Title: Protein content of formalin-fixed lung cancer biopsies from single glass slides in humans, measured on an Orbitrap Astral (1 to 434 of 6959)

Diagnostic biopsies (core needle, forceps or cryobiopsy) from people with unresectable lung cancer, mostly adenocarcinoma or squamous cell carcinoma, were formalin-fixed and paraffin-embedded as part of routine care. A single 4-µm section on a glass slide was scraped off for each patient, and the proteins were extracted and digested. Peptides were measured by label-free data-independent acquisition on an Orbitrap Astral. The slides had been stored for several years and were not macrodissected, so each sample mixes tumour cells with stroma, blood and sometimes adjacent normal airway tissue.

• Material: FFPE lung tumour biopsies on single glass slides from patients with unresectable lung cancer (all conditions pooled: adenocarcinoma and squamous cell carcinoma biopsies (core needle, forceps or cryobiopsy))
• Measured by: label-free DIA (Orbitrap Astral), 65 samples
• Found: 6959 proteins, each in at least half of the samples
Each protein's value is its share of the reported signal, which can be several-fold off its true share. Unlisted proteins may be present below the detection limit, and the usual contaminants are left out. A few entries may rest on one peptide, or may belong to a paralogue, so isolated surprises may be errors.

gene name	name	amount (%)	seen in
ACTB	Actin, cytoplasmic 1	2.2	65/65
HBB	Hemoglobin subunit beta	1.9	65/65
VIM	Vimentin	1	65/65
COL1A1	Collagen alpha-1(I) chain	0.83	65/65
IGHG3	Immunoglobulin heavy constant gamma 3	0.81	65/65
ALB	Albumin	0.79	65/65
H1-4	Histone H1.4	0.79	65/65
FGB	Fibrinogen beta chain	0.75	65/65
PKM	Pyruvate kinase PKM	0.74	65/65
FGG	Fibrinogen gamma chain	0.71	65/65
FGA	Fibrinogen alpha chain	0.68	65/65
COL1A2	Collagen alpha-2(I) chain	0.66	65/65
HNRNPA2B1	Heterogeneous nuclear ribonucleoproteins A2/B1	0.64	65/65
KRT19	Keratin, type I cytoskeletal 19	0.64	65/65
TPM4	Tropomyosin alpha-4 chain	0.61	65/65
ANXA2	Annexin A2	0.6	65/65
S100A6	Protein S100-A6	0.58	65/65
KRT8	Keratin, type II cytoskeletal 8	0.52	65/65
HSPA8	Heat shock cognate 71 kDa protein	0.5	65/65
PRDX1	Peroxiredoxin-1	0.47	65/65
ENO1	Alpha-enolase	0.47	65/65
H3-7	Histone H3-7	0.46	65/65
PPIA	Peptidyl-prolyl cis-trans isomerase A	0.45	65/65
H1-5	Histone H1.5	0.44	65/65
GAPDH	Glyceraldehyde-3-phosphate dehydrogenase	0.43	65/65
S100A9	Protein S100-A9	0.41	65/65
H1-2	Histone H1.2	0.39	65/65
HSPA5	Endoplasmic reticulum chaperone BiP	0.39	65/65
EEF1A1	Elongation factor 1-alpha 1	0.38	65/65
FLNA	Filamin-A	0.38	65/65
TAGLN2	Transgelin-2	0.38	65/65
FN1	Fibronectin	0.38	65/65
ALDOA	Fructose-bisphosphate aldolase A	0.37	65/65
HSPB1	Heat shock protein beta-1	0.37	65/65
IGHA2	Immunoglobulin heavy constant alpha 2	0.37	65/65
COL6A3	Collagen alpha-3(VI) chain	0.36	65/65
ANXA5	Annexin A5	0.36	65/65
ATP5F1A	ATP synthase F(1) complex subunit alpha, mitochondrial	0.35	65/65
ANXA1	Annexin A1	0.34	65/65
CFL1	Cofilin-1	0.34	65/65
S100A11	Protein S100-A11	0.33	65/65
MYH9	Myosin-9	0.33	65/65
TUBB4B	Tubulin beta-4B chain	0.32	65/65
TPM3	Tropomyosin alpha-3 chain	0.32	65/65
LMNA	Prelamin-A/C	0.31	65/65
PPIB	Peptidyl-prolyl cis-trans isomerase B	0.31	65/65
S100A8	Protein S100-A8	0.27	65/65
HSP90AB1	Heat shock protein HSP 90-beta	0.27	65/65
PFN1	Profilin-1	0.25	65/65
HSP90B1	Endoplasmin	0.25	65/65
PGK1	Phosphoglycerate kinase 1	0.25	65/65
MYL6	Myosin light polypeptide 6	0.25	65/65
ATP5F1B	ATP synthase F(1) complex subunit beta, mitochondrial	0.25	65/65
ACTBL2	Beta-actin-like protein 2	0.24	65/65
TPI1	Triosephosphate isomerase	0.24	65/65
LYZ	Lysozyme C	0.24	65/65
YWHAZ	14-3-3 protein zeta/delta	0.24	65/65
LDHA	L-lactate dehydrogenase A chain	0.24	65/65
HBD	Hemoglobin subunit delta	0.24	65/65
HNRNPC	Heterogeneous nuclear ribonucleoproteins C1/C2	0.23	65/65
FBN1	Fibrillin-1	0.23	64/65
EEF2	Elongation factor 2	0.23	65/65
H1-3	Histone H1.3	0.23	65/65
COL6A2	Collagen alpha-2(VI) chain	0.23	65/65
SFPQ	Splicing factor, proline- and glutamine-rich	0.22	65/65
RPL23A	Large ribosomal subunit protein uL23	0.21	65/65
LTF	Lactotransferrin	0.21	65/65
AHNAK	Neuroblast differentiation-associated protein AHNAK	0.21	65/65
KRT18	Keratin, type I cytoskeletal 18	0.21	65/65
RPS3	Small ribosomal subunit protein uS3	0.2	65/65
PRDX2	Peroxiredoxin-2	0.2	65/65
TXN	Thioredoxin	0.2	65/65
COL6A1	Collagen alpha-1(VI) chain	0.2	65/65
PDIA3	Protein disulfide-isomerase A3	0.19	65/65
RPS6	Small ribosomal subunit protein eS6	0.19	65/65
RPS27A	Ubiquitin-ribosomal protein eS31 fusion protein	0.19	33/65
TAGLN	Transgelin	0.18	65/65
SLC25A6	ADP/ATP translocase 3	0.18	65/65
CTSD	Cathepsin D	0.18	65/65
S100A4	Protein S100-A4	0.18	65/65
TUBB	Tubulin beta chain	0.18	65/65
TGM2	Protein-glutamine gamma-glutamyltransferase 2	0.18	65/65
MYH10	Myosin-10	0.18	64/65
TUBB2A	Tubulin beta-2A chain	0.18	62/65
CLU	Clusterin	0.17	65/65
P4HB	Protein disulfide-isomerase	0.17	65/65
RPLP2	Large ribosomal subunit protein P2	0.17	65/65
VTN	Vitronectin	0.17	65/65
IGHG1	Immunoglobulin heavy constant gamma 1	0.17	65/65
TKT	Transketolase	0.17	65/65
COL3A1	Collagen alpha-1(III) chain	0.17	65/65
ACTN4	Alpha-actinin-4	0.17	65/65
ANXA6	Annexin A6	0.17	65/65
RPS25	Small ribosomal subunit protein eS25	0.16	65/65
TPM1	Tropomyosin alpha-1 chain	0.16	65/65
HSPE1	10 kDa heat shock protein, mitochondrial	0.16	65/65
RPS16	Small ribosomal subunit protein uS9	0.16	65/65
APCS	Serum amyloid P-component	0.16	65/65
PLEC	Plectin	0.16	65/65
VCP	Transitional endoplasmic reticulum ATPase	0.16	65/65
RACK1	Small ribosomal subunit protein RACK1	0.16	65/65
SOD2	Superoxide dismutase [Mn], mitochondrial	0.16	65/65
RPS14	Small ribosomal subunit protein uS11	0.16	65/65
LDHB	L-lactate dehydrogenase B chain	0.15	65/65
RPS9	Small ribosomal subunit protein uS4	0.15	65/65
RPL4	Large ribosomal subunit protein uL4	0.15	65/65
GSN	Gelsolin	0.15	65/65
MSN	Moesin	0.15	65/65
NCL	Nucleolin	0.15	65/65
RPS4X	Small ribosomal subunit protein eS4, X isoform	0.15	65/65
MYH11	Myosin-11	0.15	64/65
KRT7	Keratin, type II cytoskeletal 7	0.15	65/65
RPL13	Large ribosomal subunit protein eL13	0.15	65/65
LGALS1	Galectin-1	0.15	65/65
PRDX6	Peroxiredoxin-6	0.15	65/65
MYL6B	Myosin light chain 6B	0.14	64/65
IGHG2	Immunoglobulin heavy constant gamma 2	0.14	65/65
LUM	Lumican	0.14	65/65
ALDH2	Aldehyde dehydrogenase, mitochondrial	0.14	65/65
LGALS3	Galectin-3	0.14	65/65
PSAP	Prosaposin	0.13	65/65
RPS19	Small ribosomal subunit protein eS19	0.13	65/65
RPL7	Large ribosomal subunit protein uL30	0.13	65/65
EEF1G	Elongation factor 1-gamma	0.13	65/65
TUFM	Elongation factor Tu, mitochondrial	0.13	65/65
APOA1	Apolipoprotein A-I	0.13	65/65
FABP5	Fatty acid-binding protein 5	0.12	65/65
RPL18	Large ribosomal subunit protein eL18	0.12	65/65
C3	Complement C3	0.12	65/65
MDH2	Malate dehydrogenase, mitochondrial	0.12	65/65
HNRNPA3	Heterogeneous nuclear ribonucleoprotein A3	0.12	65/65
CALD1	Caldesmon	0.12	65/65
IGHA1	Immunoglobulin heavy constant alpha 1	0.12	65/65
RAN	GTP-binding nuclear protein Ran	0.11	65/65
IGKC	Immunoglobulin kappa constant	0.11	65/65
RPL10A	Large ribosomal subunit protein uL1	0.11	65/65
HSP90AA1	Heat shock protein HSP 90-alpha	0.11	65/65
CLTC	Clathrin heavy chain 1	0.11	65/65
SERPINA3	Alpha-1-antichymotrypsin	0.11	65/65
KRT20	Keratin, type I cytoskeletal 20	0.11	64/65
POSTN	Periostin	0.11	65/65
SRSF1	Serine/arginine-rich splicing factor 1	0.11	65/65
LASP1	LIM and SH3 domain protein 1	0.11	65/65
DSP	Desmoplakin	0.11	65/65
RPS11	Small ribosomal subunit protein uS17	0.11	65/65
HNRNPD	Heterogeneous nuclear ribonucleoprotein D0	0.11	65/65
PLS3	Plastin-3	0.11	65/65
EIF4A1	Eukaryotic initiation factor 4A-I	0.1	65/65
RPL7A	Large ribosomal subunit protein eL8	0.1	65/65
HP	Haptoglobin	0.1	65/65
HSPD1	60 kDa heat shock protein, mitochondrial	0.1	65/65
ACTN1	Alpha-actinin-1	0.1	65/65
ORM1	Alpha-1-acid glycoprotein 1	0.1	65/65
HSPA9	Stress-70 protein, mitochondrial	0.1	65/65
HNRNPM	Heterogeneous nuclear ribonucleoprotein M	0.1	65/65
YWHAB	14-3-3 protein beta/alpha	0.1	65/65
GSTP1	Glutathione S-transferase P	0.099	65/65
RAC1	Ras-related C3 botulinum toxin substrate 1	0.099	53/65
PDIA6	Protein disulfide-isomerase A6	0.097	65/65
CAP1	Adenylyl cyclase-associated protein 1	0.097	65/65
RPL35A	Large ribosomal subunit protein eL33	0.096	65/65
NPM1	Nucleophosmin	0.096	65/65
CAPZB	F-actin-capping protein subunit beta	0.096	65/65
FTH1	Ferritin heavy chain	0.096	65/65
CORO1A	Coronin-1A	0.095	65/65
ACTN2	Alpha-actinin-2	0.095	65/65
RPL31	Large ribosomal subunit protein eL31	0.095	65/65
SRSF2	Serine/arginine-rich splicing factor 2	0.094	65/65
TF	Serotransferrin	0.093	65/65
VCL	Vinculin	0.093	65/65
EMILIN1	EMILIN-1	0.093	64/65
IDH2	Isocitrate dehydrogenase [NADP], mitochondrial	0.092	65/65
RPS18	Small ribosomal subunit protein uS13	0.092	65/65
RPS3A	Small ribosomal subunit protein eS1	0.091	65/65
B2M	Beta-2-microglobulin	0.09	65/65
RPS7	Small ribosomal subunit protein eS7	0.09	65/65
HLA-B	HLA class I histocompatibility antigen, B alpha chain	0.09	65/65
FTL	Ferritin light chain	0.089	65/65
TGFBI	Transforming growth factor-beta-induced protein ig-h3	0.089	65/65
TLN1	Talin-1	0.088	65/65
RBMX	RNA-binding motif protein, X chromosome	0.088	65/65
CLIC1	Chloride intracellular channel protein 1	0.088	65/65
ATP1A1	Sodium/potassium-transporting ATPase subunit alpha-1	0.087	65/65
CAT	Catalase	0.087	65/65
HNRNPK	Heterogeneous nuclear ribonucleoprotein K	0.086	65/65
TNC	Tenascin	0.085	65/65
SUB1	Activated RNA polymerase II transcriptional coactivator p15	0.085	65/65
PPP3CA	Protein phosphatase 3 catalytic subunit alpha	0.085	65/65
RPS8	Small ribosomal subunit protein eS8	0.085	65/65
RPL6	Large ribosomal subunit protein eL6	0.084	65/65
RDX	Radixin	0.084	65/65
LCP1	Plastin-2	0.084	65/65
RPS20	Small ribosomal subunit protein uS10	0.084	65/65
RPS13	Small ribosomal subunit protein uS15	0.083	65/65
S100A2	Protein S100-A2	0.083	64/65
ACTR2	Actin-related protein 2	0.083	65/65
RPL34	Large ribosomal subunit protein eL34	0.083	65/65
WDR1	WD repeat-containing protein 1	0.082	65/65
DDX5	Probable ATP-dependent RNA helicase DDX5	0.082	65/65
HSPG2	Basement membrane-specific heparan sulfate proteoglycan core protein	0.081	65/65
GPI	Glucose-6-phosphate isomerase	0.08	65/65
EIF5A	Eukaryotic translation initiation factor 5A-1	0.08	65/65
XRCC5	X-ray repair cross-complementing protein 5	0.08	65/65
HNRNPU	Heterogeneous nuclear ribonucleoprotein U	0.078	65/65
RAP1B	Ras-related protein Rap-1b	0.078	65/65
RPL15	Large ribosomal subunit protein eL15	0.077	65/65
PTBP1	Polypyrimidine tract-binding protein 1	0.077	65/65
CKAP4	Cytoskeleton-associated protein 4	0.077	65/65
XRCC6	X-ray repair cross-complementing protein 6	0.077	65/65
RPLP0	Large ribosomal subunit protein uL10	0.077	65/65
RAB1A	Ras-related protein Rab-1A	0.076	65/65
PHB1	Prohibitin 1	0.076	65/65
RPS2	Small ribosomal subunit protein uS5	0.075	65/65
HMGA1	High mobility group protein HMG-I/HMG-Y	0.075	65/65
CYB5R3	NADH-cytochrome b5 reductase 3	0.075	65/65
RPS28	Small ribosomal subunit protein eS28	0.074	65/65
MT-CO2	Cytochrome c oxidase subunit 2	0.074	65/65
ARF1	ADP-ribosylation factor 1	0.074	40/65
PDLIM1	PDZ and LIM domain protein 1	0.074	65/65
CYCS	Cytochrome c	0.073	65/65
TUBA4A	Tubulin alpha-4A chain	0.073	65/65
SLC25A3	Solute carrier family 25 member 3	0.073	65/65
RPL27A	Large ribosomal subunit protein uL15	0.072	65/65
FBL	rRNA 2'-O-methyltransferase fibrillarin	0.072	65/65
MRPL58	Large ribosomal subunit protein mL62	0.072	59/65
ENO2	Gamma-enolase	0.072	64/65
PARK7	Parkinson disease protein 7	0.071	65/65
HK1	Hexokinase-1	0.071	65/65
PCBP2	Poly(rC)-binding protein 2	0.071	65/65
DDX39B	Spliceosome RNA helicase DDX39B	0.071	65/65
PRELP	Prolargin	0.071	65/65
RPL29	Large ribosomal subunit protein eL29	0.071	65/65
SLF1	SMC5-SMC6 complex localization factor protein 1	0.07	65/65
SET	Protein SET	0.07	64/65
RPL8	Large ribosomal subunit protein uL2	0.07	65/65
MGST2	Microsomal glutathione S-transferase 2	0.069	64/65
GDI2	Rab GDP dissociation inhibitor beta	0.069	65/65
SERPINA1	Alpha-1-antitrypsin	0.069	65/65
NONO	Non-POU domain-containing octamer-binding protein	0.069	65/65
RPL19	Large ribosomal subunit protein eL19	0.069	65/65
ACO2	Aconitate hydratase, mitochondrial	0.068	65/65
IQGAP1	Ras GTPase-activating-like protein IQGAP1	0.068	65/65
MVP	Major vault protein	0.068	65/65
PRDX3	Thioredoxin-dependent peroxide reductase, mitochondrial	0.068	65/65
CALR	Calreticulin	0.068	65/65
ARPC2	Actin-related protein 2/3 complex subunit 2	0.068	65/65
GANAB	Neutral alpha-glucosidase AB	0.068	65/65
PDIA4	Protein disulfide-isomerase A4	0.068	65/65
S100A10	Protein S100-A10	0.067	65/65
H2BC1	Histone H2B type 1-A	0.067	64/65
RPSA	Small ribosomal subunit protein uS2	0.067	50/65
ANXA4	Annexin A4	0.067	65/65
PCBP1	Poly(rC)-binding protein 1	0.066	65/65
HADHB	Trifunctional enzyme subunit beta, mitochondrial	0.066	65/65
CTSB	Cathepsin B	0.066	65/65
COX6C	Cytochrome c oxidase subunit 6C	0.066	65/65
CNDP2	Cytosolic non-specific dipeptidase	0.066	65/65
RPL23	Large ribosomal subunit protein uL14	0.066	65/65
CLTA	Clathrin light chain A	0.066	65/65
GNAI2	Guanine nucleotide-binding protein G(i) subunit alpha-2	0.066	65/65
TMEM109	Voltage-gated monoatomic cation channel TMEM109	0.066	65/65
ATP2A2	Sarcoplasmic/endoplasmic reticulum calcium ATPase 2	0.065	65/65
LMNB2	Lamin-B2	0.065	65/65
TAF15	TATA-binding protein-associated factor 2N	0.065	63/65
ANP32A	Acidic leucine-rich nuclear phosphoprotein 32 family member A	0.065	65/65
PRKCSH	Glucosidase 2 subunit beta	0.065	65/65
DPYSL3	Dihydropyrimidinase-related protein 3	0.064	65/65
HLA-A	HLA class I histocompatibility antigen, A alpha chain	0.063	65/65
SERPINH1	Serpin H1	0.063	65/65
HMGB1	High mobility group protein B1	0.063	65/65
NDE1	Nuclear distribution protein nudE homolog 1	0.063	61/65
CA1	Carbonic anhydrase 1	0.063	65/65
EEF1D	Elongation factor 1-delta	0.063	65/65
CD9	CD9 antigen	0.063	65/65
KHDRBS1	KH domain-containing, RNA-binding, signal transduction-associated protein 1	0.063	65/65
ATP5PD	ATP synthase peripheral stalk subunit d, mitochondrial	0.062	65/65
ARPC3	Actin-related protein 2/3 complex subunit 3	0.062	65/65
MDH1	Malate dehydrogenase, cytoplasmic	0.062	65/65
RPN1	Dolichyl-diphosphooligosaccharide--protein glycosyltransferase subunit 1	0.062	65/65
IGKV1-5	Immunoglobulin kappa variable 1-5	0.062	63/65
HDGF	Hepatoma-derived growth factor	0.061	65/65
ARHGDIA	Rho GDP-dissociation inhibitor 1	0.061	65/65
STIP1	Stress-induced-phosphoprotein 1	0.061	65/65
PPP6R2	Serine/threonine-protein phosphatase 6 regulatory subunit 2	0.061	64/65
FUS	RNA-binding protein FUS	0.061	64/65
COTL1	Coactosin-like protein	0.06	65/65
RAP1A	Ras-related protein Rap-1A	0.06	65/65
TALDO1	Transaldolase	0.06	65/65
PRDX5	Peroxiredoxin-5, mitochondrial	0.059	65/65
BLVRB	Flavin reductase (NADPH)	0.059	65/65
RPS10	Small ribosomal subunit protein eS10	0.059	65/65
HNRNPR	Heterogeneous nuclear ribonucleoprotein R	0.059	65/65
FBLN1	Fibulin-1	0.059	65/65
SNRNP70	U1 small nuclear ribonucleoprotein 70 kDa	0.058	65/65
ST13	Hsc70-interacting protein	0.058	65/65
CACNG6	Voltage-dependent calcium channel gamma-6 subunit	0.058	65/65
H1-0	Histone H1.0	0.057	65/65
SRI	Sorcin	0.057	65/65
EIF4H	Eukaryotic translation initiation factor 4H	0.057	65/65
IGHM	Immunoglobulin heavy constant mu	0.057	65/65
UQCRC1	Cytochrome b-c1 complex subunit 1, mitochondrial	0.057	65/65
PGRMC1	Membrane-associated progesterone receptor component 1	0.056	65/65
CORO1B	Coronin-1B	0.056	65/65
ACTG1	Actin, cytoplasmic 2	0.056	65/65
ATP5IF1	ATPase inhibitor, mitochondrial	0.056	65/65
C4BPA	C4b-binding protein alpha chain	0.056	65/65
DDX17	Probable ATP-dependent RNA helicase DDX17	0.056	65/65
PEBP1	Phosphatidylethanolamine-binding protein 1	0.056	65/65
RRBP1	Ribosome-binding protein 1	0.056	65/65
PA2G4	Proliferation-associated protein 2G4	0.056	65/65
BGN	Biglycan	0.055	64/65
HNRNPL	Heterogeneous nuclear ribonucleoprotein L	0.055	65/65
RPL36AL	Ribosomal protein eL42-like	0.055	65/65
UBA1	Ubiquitin-like modifier-activating enzyme 1	0.055	65/65
HNRNPDL	Heterogeneous nuclear ribonucleoprotein D-like	0.055	65/65
MAP4	Microtubule-associated protein 4	0.054	65/65
SND1	Staphylococcal nuclease domain-containing protein 1	0.054	65/65
YWHAE	14-3-3 protein epsilon	0.054	65/65
S100P	Protein S100-P	0.053	65/65
SAMHD1	Deoxynucleoside triphosphate triphosphohydrolase SAMHD1	0.053	65/65
RPL3	Large ribosomal subunit protein uL3	0.053	65/65
CANX	Calnexin	0.053	65/65
CAPN1	Calpain-1 catalytic subunit	0.053	65/65
MARCKS	Myristoylated alanine-rich C-kinase substrate	0.053	65/65
PLP2	Proteolipid protein 2	0.053	65/65
HNRNPUL2	Heterogeneous nuclear ribonucleoprotein U-like protein 2	0.052	61/65
RPL30	Large ribosomal subunit protein eL30	0.052	65/65
NAMPT	Nicotinamide phosphoribosyltransferase	0.052	65/65
C19orf25	UPF0449 protein C19orf25	0.052	63/65
APMAP	Adipocyte plasma membrane-associated protein	0.052	65/65
ANXA11	Annexin A11	0.052	65/65
CALU	Calumenin	0.052	65/65
ERP44	Endoplasmic reticulum resident protein 44	0.051	65/65
RPS5	Small ribosomal subunit protein uS7	0.051	65/65
RPS26	Small ribosomal subunit protein eS26	0.051	65/65
MTHFD2	Bifunctional methylenetetrahydrofolate dehydrogenase/cyclohydrolase, mitochondrial	0.051	65/65
CAMP	Cathelicidin antimicrobial peptide	0.051	65/65
FUBP1	Far upstream element-binding protein 1	0.051	65/65
RPL13A	Large ribosomal subunit protein uL13	0.051	65/65
CCT8	T-complex protein 1 subunit theta	0.051	65/65
CAPG	Macrophage-capping protein	0.05	65/65
SFN	14-3-3 protein sigma	0.05	65/65
SNRPD2	Small nuclear ribonucleoprotein Sm D2	0.05	65/65
AGR2	Anterior gradient protein 2 homolog	0.05	64/65
PSMA7	Proteasome subunit alpha type-7	0.05	65/65
SEPTIN2	Septin-2	0.05	65/65
PABPC1	Polyadenylate-binding protein 1	0.05	65/65
GNB2	Guanine nucleotide-binding protein G(I)/G(S)/G(T) subunit beta-2	0.05	63/65
RPL14	Large ribosomal subunit protein eL14	0.05	65/65
LMNB1	Lamin-B1	0.049	65/65
DHX9	ATP-dependent RNA helicase A	0.049	65/65
CCT6A	T-complex protein 1 subunit zeta	0.049	65/65
HMGB2	High mobility group protein B2	0.049	65/65
JCHAIN	Immunoglobulin J chain	0.049	65/65
GPNMB	Transmembrane glycoprotein NMB	0.049	65/65
SNX2	Sorting nexin-2	0.049	65/65
VDAC2	Non-selective voltage-gated ion channel VDAC2	0.049	65/65
PHB2	Prohibitin-2	0.048	65/65
PGD	6-phosphogluconate dehydrogenase, decarboxylating	0.048	65/65
CSTB	Cystatin-B	0.048	65/65
HLA-DRB1	HLA class II histocompatibility antigen, DRB1 beta chain	0.048	61/65
EPHX1	Epoxide hydrolase 1	0.048	65/65
RNH1	Ribonuclease inhibitor	0.048	65/65
TIMP3	Metalloproteinase inhibitor 3	0.048	63/65
SLC2A1	Solute carrier family 2, facilitated glucose transporter member 1	0.048	65/65
COX5B	Cytochrome c oxidase subunit 5B, mitochondrial	0.048	65/65
PSMB1	Proteasome subunit beta type-1	0.048	65/65
CTSG	Cathepsin G	0.048	65/65
PSMA4	Proteasome subunit alpha type-4	0.047	65/65
RPL28	Large ribosomal subunit protein eL28	0.047	65/65
MNDA	Myeloid cell nuclear differentiation antigen	0.047	65/65
TXNDC5	Thioredoxin domain-containing protein 5	0.047	65/65
RPL11	Large ribosomal subunit protein uL5	0.046	65/65
GSTO1	Glutathione S-transferase omega-1	0.046	65/65
THBS1	Thrombospondin-1	0.046	65/65
PALLD	Palladin	0.046	65/65
RALY	RNA-binding protein Raly	0.046	65/65
CAV1	Caveolin-1	0.046	63/65
CS	Citrate synthase, mitochondrial	0.046	65/65
EIF4B	Eukaryotic translation initiation factor 4B	0.046	65/65
RHOA	Transforming protein RhoA	0.046	48/65
SLC25A5	ADP/ATP translocase 2	0.045	65/65
IMMT	MICOS complex subunit MIC60	0.045	65/65
ELANE	Neutrophil elastase	0.045	65/65
ARL6IP5	PRA1 family protein 3	0.045	65/65
ARF4	ADP-ribosylation factor 4	0.045	65/65
JUP	Junction plakoglobin	0.045	65/65
RTN4	Reticulon-4	0.045	65/65
AHCY	Adenosylhomocysteinase	0.045	65/65
EZR	Ezrin	0.045	65/65
APEX1	DNA repair nuclease/redox regulator APEX1	0.045	65/65
RAB6A	Ras-related protein Rab-6A	0.044	65/65
NAGK	N-acetyl-D-glucosamine kinase	0.044	65/65
HSD17B10	3-hydroxyacyl-CoA dehydrogenase type-2	0.044	65/65
COX4I1	Cytochrome c oxidase subunit 4 isoform 1, mitochondrial	0.044	65/65
DLST	Dihydrolipoyllysine-residue succinyltransferase component of 2-oxoglutarate dehydrogenase complex, mitochondrial	0.044	65/65
ALDH9A1	4-trimethylaminobutyraldehyde dehydrogenase	0.044	65/65
EHD3	EH domain-containing protein 3	0.044	64/65
PARP1	Poly [ADP-ribose] polymerase 1	0.043	65/65
PTMA	Prothymosin alpha	0.043	65/65
VCAN	Versican core protein	0.043	64/65
BAHD1	Bromo adjacent homology domain-containing 1 protein	0.043	64/65
PDAP1	28 kDa heat- and acid-stable phosphoprotein	0.043	65/65
COX5A	Cytochrome c oxidase subunit 5A, mitochondrial	0.043	65/65
ANXA3	Annexin A3	0.043	65/65
BCAP31	B-cell receptor-associated protein 31	0.043	65/65
MTDH	Protein LYRIC	0.042	65/65
LAMP1	Lysosome-associated membrane glycoprotein 1	0.042	65/65
ACTR3	Actin-related protein 3	0.042	65/65
MACROH2A1	Core histone macro-H2A.1	0.042	65/65
PRDX4	Peroxiredoxin-4	0.042	65/65
UQCRB	Cytochrome b-c1 complex subunit 7	0.042	65/65
PSMA1	Proteasome subunit alpha type-1	0.042	65/65
DES	Desmin	0.042	65/65
REEP5	Receptor expression-enhancing protein 5	0.042	65/65
RPS23	Small ribosomal subunit protein uS12	0.042	65/65
TAGLN3	Transgelin-3	0.041	62/65
ABCB6	ATP-binding cassette sub-family B member 6	0.041	64/65
TPM2	Tropomyosin beta chain	0.041	65/65
LAP3	Cytosol aminopeptidase	0.041	65/65
RAB11B	Ras-related protein Rab-11B	0.041	64/65
ELAVL1	ELAV-like protein 1	0.041	65/65
RAB10	Ras-related protein Rab-10	0.041	65/65
MAPRE1	Microtubule-associated protein RP/EB family member 1	0.041	65/65
RPS12	Small ribosomal subunit protein eS12	0.041	65/65
PLG	Plasminogen	0.041	65/65
FLNB	Filamin-B	0.041	65/65
COL5A2	Collagen alpha-2(V) chain	0.041	64/65
MZB1	Marginal zone B- and B1-cell-specific protein	0.041	65/65
COPB1	Coatomer subunit beta	0.04	65/65
SRSF7	Serine/arginine-rich splicing factor 7	0.04	64/65
ACADVL	Very long-chain specific acyl-CoA dehydrogenase, mitochondrial	0.04	65/65
YWHAG	14-3-3 protein gamma	0.04	65/65
RAB7A	Ras-related protein Rab-7a	0.04	65/65

Blood proteins rank high: haemoglobin beta, albumin, the three fibrinogen chains and immunoglobulin heavy chains are among the most abundant. Alongside them are stromal proteins (vimentin, type I and VI collagens, fibronectin) and the simple-epithelial keratins 19 and 8, which are typical of lung carcinoma cells. Forceps biopsies in particular can include normal bronchial epithelium, which dilutes the tumour signal.